# Pltp (Phospholipid transfer protein), Cricetulus griseus

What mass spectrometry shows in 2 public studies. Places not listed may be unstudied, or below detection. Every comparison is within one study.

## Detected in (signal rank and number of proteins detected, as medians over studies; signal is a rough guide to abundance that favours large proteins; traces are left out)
* CHO-K1GS cells [rank 2600 of 4700 (1 study)]

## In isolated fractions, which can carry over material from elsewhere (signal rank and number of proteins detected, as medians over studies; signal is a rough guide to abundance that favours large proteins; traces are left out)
* CHO cells, culture medium [rank 170 of 1400 (1 study)]

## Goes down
* stationary phase (168 h) vs exponential growth phase (96 h) [non-antibody-producing CHO-K1GS cells grown in shake-flask culture]: 2.5-fold (n=4)